== Transket_pyr domain-containing protein (BCKDHB), Gallus gallus ==

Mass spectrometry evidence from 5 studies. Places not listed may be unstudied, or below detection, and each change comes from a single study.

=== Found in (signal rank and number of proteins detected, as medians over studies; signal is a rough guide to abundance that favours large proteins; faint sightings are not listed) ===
- liver; no. 1100 of 5300 (1 study)
- brain; no. 3000 of 6300 (1 study)
- midbrain; no. 3100 of 5800 (1 study)
- chondrogenic micromass culture; no. 3300 of 5900 (1 study)

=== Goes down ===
- day 15 vs day 1 of chondrogenic culture — chondrogenic micromass cultures from chicken embryonic limb bud chondroprogenitor cells — 1.7x (n=3)

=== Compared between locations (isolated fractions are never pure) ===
- migrasomes (trypsin) vs cell body — Gallus gallus embryo cells — 2.1x higher (n=2)